== Molidustat competition for binding to IOX4-Sepharose in human HT29 cell lysate ==

HT29 colorectal cancer cell lysate was pre-incubated with the PHD2 inhibitor Molidustat or with DMSO before capture on beads carrying the related inhibitor IOX4. A protein that binds Molidustat should be blocked from the beads and so recovered less. This competition design separates drug-specific binders from proteins that stick to the beads nonspecifically. Because Molidustat is developed as a PHD inhibitor, displacement of any other protein would indicate an unexpected off-target.

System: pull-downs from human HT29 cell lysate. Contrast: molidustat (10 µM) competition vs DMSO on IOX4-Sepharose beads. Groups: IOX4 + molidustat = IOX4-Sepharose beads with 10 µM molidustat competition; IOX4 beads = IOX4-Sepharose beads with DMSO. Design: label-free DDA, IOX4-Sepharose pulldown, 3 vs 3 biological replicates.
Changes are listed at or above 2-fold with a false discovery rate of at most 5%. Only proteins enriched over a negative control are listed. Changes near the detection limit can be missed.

Of 1235 proteins compared, none was higher and 1 lower in “IOX4 + molidustat” than in “IOX4 beads”.

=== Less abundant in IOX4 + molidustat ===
- GSTP1 – Glutathione S-transferase P: 28×, q=2e-05

GSTP1 is strongly reduced on the beads by Molidustat. This is consistent with Molidustat binding GSTP1, an enzyme of glutathione-dependent detoxification that is not a known target of this PHD inhibitor.